# TGGT1_269885A Rhoptry metalloprotease toxolysin TLN1 in Toxoplasma gondii [S7V3X7]

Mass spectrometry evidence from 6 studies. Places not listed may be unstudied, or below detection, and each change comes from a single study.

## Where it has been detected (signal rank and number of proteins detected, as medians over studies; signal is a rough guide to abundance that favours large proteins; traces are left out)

- tachyzoites — no. 190 of 4400 (3 studies, 130 to 360)
- cultured cells — no. 270 of 2600 (1 study)

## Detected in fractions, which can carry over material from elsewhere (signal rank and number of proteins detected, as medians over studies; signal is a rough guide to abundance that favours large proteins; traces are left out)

- tachyzoites, cytoskeleton — no. 59 of 980 (1 study)

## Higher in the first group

- cultured human cells; Toxoplasma gondii infection vs uninfected: quantified only in infected (n=6)